## Mus musculus Surfeit locus protein 4 (Surf4) (entries 1 to 191 of 382)

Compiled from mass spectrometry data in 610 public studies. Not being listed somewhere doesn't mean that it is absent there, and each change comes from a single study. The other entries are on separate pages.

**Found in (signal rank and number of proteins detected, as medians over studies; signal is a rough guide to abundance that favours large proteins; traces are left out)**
  Paneth cells [rank 110 of 4600 (1 study)]
  Paneth cells (Mus musculus with Salmonella enterica) [rank 120 of 4600 (1 study)]
  lacrimal gland [rank 80 of 1500 (1 study)]
  γδT17 cells [rank 250 of 6100 (1 study)]
  MIN6 cells [rank 260 of 5600 (2 studies, 49 to 470)]
  liver-recruited macrophages [rank 280 of 4600 (1 study)]
  calvarial osteoblasts [rank 310 of 4800 (1 study)]
  small intestine epithelium [rank 300 of 4200 (2 studies, 290 to 310)]
  intestinal epithelial cells [rank 460 of 7300 (1 study)]
  granulosa cells [rank 310 of 3200 (1 study)]
  spinal cord macrophages [rank 500 of 8400 (1 study)]
  Hoxb8-derived neutrophils [rank 350 of 3900 (1 study)]
  stomach [rank 530 of 7700 (3 studies, 490 to 610)]
  late 2-cell embryo [rank 450 of 5200 (2 studies, 320 to 580)]
  MEF cells [rank 460 of 5100 (1 study)]
  pancreas [rank 570 of 7000 (3 studies, 480 to 660)]
  late 1-cell embryo [rank 520 of 5200 (2 studies, 360 to 680)]
  pancreatic islets [rank 550 of 5500 (7 studies, 64 to 1100)]
  cultured microglia [rank 640 of 7000 (1 study)]
  gonadal adipose tissue [rank 610 of 6400 (1 study)]
  large intestine [rank 680 of 7300 (1 study)]
  lung adenocarcinoma cells [rank 590 of 5500 (1 study)]
  small intestine [rank 670 of 6900 (1 study)]
  thoracic aorta [rank 730 of 7900 (1 study)]
  cardiac outflow tract [rank 700 of 6200 (1 study)]
  MII oocytes [rank 640 of 5200 (3 studies, 350 to 960)]
  lymph node fibroblastic reticular cells [rank 470 of 2800 (1 study)]
  J774A.1 cells [rank 700 of 5900 (1 study)]
  prostate [rank 510 of 3100 (2 studies, 450 to 560)]
  tenocytes [rank 780 of 6200 (1 study)]
  skin [rank 760 of 5500 (2 studies, 600 to 910)]
  jejunum [rank 690 of 4500 (4 studies, 460 to 1200)]
  bEnd.3 cells [rank 770 of 5300 (2 studies, 600 to 940)]
  paw skin [rank 880 of 6900 (2 studies, 750 to 1000)]
  gonadal white adipocytes [rank 920 of 7600 (1 study)]
  RAW264.7 cells [rank 780 of 5300 (3 studies, 550 to 1600)]
  blood myeloid cells [rank 840 of 6000 (1 study)]
  adipose tissue [rank 880 of 6500 (1 study)]
  bone marrow [rank 780 of 4400 (4 studies, 520 to 1700)]
  monocytic MDSCs [rank 520 of 1900 (1 study)]
  IMG microglial cells [rank 1100 of 7700 (2 studies, 640 to 1500)]
  embryonic fibroblasts [rank 850 of 4800 (24 studies, middle half 600 to 1100)]
  ovary [rank 1000 of 6900 (2 studies, 690 to 1300)]
  intestine [rank 1100 of 7600 (3 studies, 590 to 1300)]
  bone marrow-derived macrophages [rank 830 of 4300 (10 studies, middle half 730 to 1000)]
  oocytes and preimplantation embryos [rank 650 of 2600 (1 study)]
  oocytes [rank 760 of 3600 (5 studies, 610 to 1100)]
  preosteoclasts [rank 950 of 5600 (1 study)]
  head [rank 980 of 5800 (1 study)]
  lineage-negative bone marrow cells [rank 820 of 4000 (1 study)]
  superior mesenteric artery [rank 640 of 2400 (1 study)]
  Hoxb8 progenitor cells [rank 900 of 4800 (1 study)]
  Hepa 1-6 cells [rank 1000 of 6100 (2 studies, 760 to 1300)]
  quadriceps muscle [rank 880 of 4200 (2 studies)]
  forepaw [rank 800 of 3500 (1 study)]
  ileum [rank 1100 of 6100 (1 study)]
  skeletal muscle [rank 810 of 3500 (12 studies, middle half 650 to 1300)]
  leukemia stem cells [rank 1100 of 6100 (2 studies, 620 to 1500)]
  Neuro-2a cells [rank 1000 of 5200 (4 studies, 450 to 1500)]
  Hoxb8-derived macrophages [rank 1000 of 5100 (2 studies, 810 to 1200)]
  proximal colon [rank 1100 of 5900 (1 study)]
  round spermatids [rank 1100 of 6100 (2 studies, 980 to 1300)]
  pulmonary artery smooth muscle cells [rank 680 of 2200 (1 study)]
  mIMCD3 cells [rank 1100 of 5400 (1 study)]
  intestinal crypt (Paneth cell-enriched) [rank 460 of 1000 (1 study)]
  alveolar macrophages [rank 930 of 4000 (1 study)]
  triceps brachii muscle [rank 660 of 2000 (1 study)]
  cytotoxic T cells [rank 1200 of 6600 (5 studies, 1000 to 3400)]
  liver [rank 1100 of 5100 (79 studies, middle half 720 to 1800)]
  tibialis anterior muscle [rank 670 of 2000 (3 studies, 370 to 900)]
  Pfa1 cells [rank 970 of 4100 (1 study)]
  left ventricle [rank 1100 of 4800 (3 studies, 670 to 2600)]
  metaphase II oocytes [rank 620 of 1600 (1 study)]
  spleen [rank 1200 of 6600 (11 studies, middle half 750 to 1800)]
  tendon [rank 930 of 3600 (1 study)]
  brain endothelial cells [rank 1100 of 4900 (4 studies, 730 to 1600)]
  circle of Willis [rank 990 of 4000 (1 study)]
  sciatic nerve [rank 1300 of 6400 (5 studies, 900 to 1700)]
  thymus [rank 1400 of 7800 (3 studies, 1100 to 1800)]
  naive CD4+ T cells [rank 970 of 3800 (2 studies, 700 to 1200)]
  NIH-3T3 cells [rank 1100 of 4900 (5 studies, 840 to 2800)]
  morula [rank 930 of 3500 (2 studies, 830 to 1000)]
  3T3-L1 adipocytes [rank 860 of 3000 (1 study)]
  primary myoblasts [rank 1100 of 5000 (2 studies, 1000 to 1200)]
  sperm [rank 1000 of 4200 (3 studies, 670 to 1200)]
  pericytes [rank 1100 of 5000 (1 study)]
  mixed forebrain culture [rank 930 of 3300 (1 study)]
  BMA3.1A7 cells [rank 1200 of 5500 (1 study)]
  aortic root [rank 800 of 2400 (1 study)]
  distal colon [rank 1300 of 6000 (1 study)]
  4-cell embryo [rank 740 of 2000 (3 studies, 470 to 1300)]
  8-cell embryo [rank 810 of 2400 (3 studies, 780 to 1500)]
  colon [rank 960 of 3300 (10 studies, middle half 860 to 1600)]
  cancer-associated fibroblasts [rank 1200 of 5500 (1 study)]
  aorta [rank 1100 of 4600 (2 studies, 780 to 1500)]
  muscle-tendon junction [rank 990 of 3400 (1 study)]
  2-cell embryo [rank 730 of 1800 (2 studies, 680 to 780)]
  C2C12 myotubes [rank 1000 of 3700 (4 studies, 520 to 1400)]
  gastrocnemius muscle [rank 950 of 3100 (6 studies, 650 to 1200)]
  bone marrow-derived dendritic cells [rank 920 of 2900 (2 studies, 460 to 1400)]
  primary neurons [rank 1700 of 9200 (1 study)]
  intestinal villus [rank 560 of 1000 (1 study)]
  forebrain excitatory neurons [rank 1200 of 4700 (1 study)]
  NCU10K cells [rank 1000 of 3600 (1 study)]
  intestinal organoids [rank 1200 of 4600 (3 studies, 1100 to 1200)]
  skin fibroblasts [rank 1300 of 5400 (1 study)]
  blood basophils [rank 1100 of 3700 (1 study)]
  pancreatic epithelial cells [rank 1300 of 5400 (1 study)]
  lung fibroblasts [rank 1500 of 7100 (1 study)]
  bone marrow neutrophils [rank 1100 of 3700 (4 studies, 390 to 1700)]
  pancreatic cancer cells [rank 1500 of 7100 (1 study)]
  retina [rank 1300 of 4600 (8 studies, middle half 820 to 1500)]
  germinal vesicle oocytes [rank 1100 of 3800 (2 studies, 920 to 1400)]
  activated B cells [rank 1600 of 7800 (2 studies, 1200 to 2100)]
  AML cells [rank 1400 of 5600 (1 study)]
  bone marrow inflammatory monocytes [rank 1500 of 6700 (1 study)]
  fibroblasts [rank 1500 of 6400 (2 studies)]
  testis [rank 1400 of 5500 (8 studies, middle half 920 to 2000)]
  hematopoietic progenitor cells [rank 1600 of 6600 (1 study)]
  peritoneal macrophages [rank 1600 of 6800 (1 study)]
  CD8+ T cells [rank 1600 of 6600 (11 studies, middle half 1000 to 2000)]
  dorsal root ganglion [rank 1700 of 7900 (3 studies, 1200 to 3300)]
  osteoclasts [rank 1100 of 3400 (1 study)]
  primary hepatocytes [rank 1400 of 4900 (2 studies, 1300 to 1500)]
  embryo [rank 1500 of 5400 (2 studies, 1200 to 1700)]
  soleus muscle [rank 1400 of 4800 (5 studies, 360 to 2000)]
  C2C12 cells [rank 1600 of 6100 (2 studies, 1300 to 1800)]
  microglia [rank 1600 of 6500 (6 studies, 720 to 3900)]
  cortical neurons [rank 1400 of 5200 (6 studies, 610 to 2700)]
  neural stem cells [rank 1600 of 6200 (2 studies, 1200 to 2100)]
  1-cell embryo [rank 910 of 2000 (2 studies, 710 to 1100)]
  hepatocytes [rank 1300 of 3900 (5 studies, 380 to 2300)]
  brown adipose tissue [rank 1400 of 4500 (8 studies, middle half 1200 to 2300)]
  subcutaneous white adipose tissue [rank 1600 of 6100 (3 studies, 880 to 2400)]
  iKras PDAC cells [rank 1500 of 5100 (1 study)]
  somites [rank 1800 of 7500 (1 study)]
  podocytes [rank 1500 of 5500 (2 studies, 1200 to 1900)]
  muscle stem cells [rank 1600 of 5900 (2 studies, 1300 to 1900)]
  kidney [rank 1500 of 5200 (24 studies, middle half 880 to 1800)]
  CD4+ T cells [rank 1700 of 6600 (8 studies, middle half 1400 to 2100)]
  KP-1 cells [rank 1300 of 3600 (1 study)]
  liver endothelial cells [rank 1400 of 4100 (1 study)]
  KPK cells [rank 1300 of 3700 (1 study)]
  nucleus pulposus [rank 1400 of 4300 (1 study)]
  cortical astrocytes [rank 1300 of 3900 (2 studies, 700 to 2000)]
  kidney (Mus musculus with Mouse kidney parvovirus) [rank 1000 of 2100 (1 study)]
  neural retina [rank 1700 of 6200 (2 studies, 670 to 2800)]
  pancreatic cancer organoids [rank 1600 of 5100 (1 study)]
  full-grown oocytes [rank 1200 of 3200 (2 studies, 1100 to 1400)]
  spinal cord [rank 1600 of 5300 (2 studies, 1300 to 1900)]
  glomeruli [rank 2200 of 9700 (1 study)]
  CLU177 cells [rank 1400 of 4100 (1 study)]
  small mesenteric artery [rank 740 of 1100 (1 study)]
  reprogrammed hepatocytes [rank 1400 of 3800 (1 study)]
  macrophages [rank 1700 of 5500 (2 studies, 540 to 2800)]
  hepatoma cells [rank 2100 of 8600 (1 study)]
  cortical GFP-negative cells [rank 1500 of 4700 (1 study)]
  colon epithelial cells [rank 1600 of 4700 (5 studies, 740 to 5300)]
  epididymal white adipose tissue [rank 1700 of 5500 (4 studies, 1700 to 2800)]
  T-cell blasts [rank 1500 of 4100 (1 study)]
  alveolar type 2 cells [rank 1400 of 3700 (1 study)]
  heart [rank 1500 of 4200 (23 studies, middle half 1200 to 2200)]
  aortic arch [rank 1000 of 1900 (2 studies, 760 to 1300)]
  lens [rank 1300 of 3100 (2 studies, 1100 to 1500)]
  bone marrow monocytes [rank 1500 of 4100 (1 study)]
  spermatogonia [rank 2000 of 7300 (1 study)]
  left atrium [rank 1800 of 5300 (2 studies, 510 to 3000)]
  CGR8 cells [rank 1900 of 6000 (1 study)]
  right ventricle [rank 1700 of 4800 (2 studies, 890 to 2500)]
  AML12 cells [rank 1600 of 4100 (3 studies, 360 to 2800)]
  cortical neurons (Mus musculus with West Nile virus) [rank 1700 of 4800 (1 study)]
  cortical thymic epithelial cells [rank 1300 of 2900 (1 study)]
  submandibular gland [rank 1500 of 3900 (1 study)]
  anterior presomitic mesoderm [rank 2100 of 7500 (1 study)]
  gastric epithelial cells [rank 1600 of 4400 (1 study)]
  right atrium [rank 1800 of 5500 (2 studies, 540 to 3100)]
  lung [rank 1900 of 5700 (17 studies, middle half 1200 to 2400)]
  natural killer cells [rank 1700 of 4600 (2 studies, 650 to 2700)]
  RIL-175 cells [rank 1100 of 1900 (1 study)]
  hypothalamus [rank 2100 of 6700 (4 studies, 1600 to 3500)]
  tail tendon [rank 1200 of 2300 (1 study)]
  suprachiasmatic nucleus [rank 990 of 1500 (1 study)]
  nucleus accumbens [rank 1900 of 5400 (1 study)]
  midbrain [rank 1800 of 5100 (1 study)]
  gastruloids [rank 1800 of 5000 (1 study)]
  visceral adipose tissue [rank 2100 of 6300 (2 studies, 1500 to 2600)]
  cardiomyocytes [rank 2000 of 5800 (2 studies, 820 to 3100)]
  rectus femoris muscle [rank 1300 of 2700 (1 study)]
  kidney tubules [rank 2000 of 6100 (2 studies, 1700 to 2400)]
  lung neutrophils [rank 1700 of 4200 (1 study)]
  synovial fluid cells [rank 1500 of 3100 (1 study)]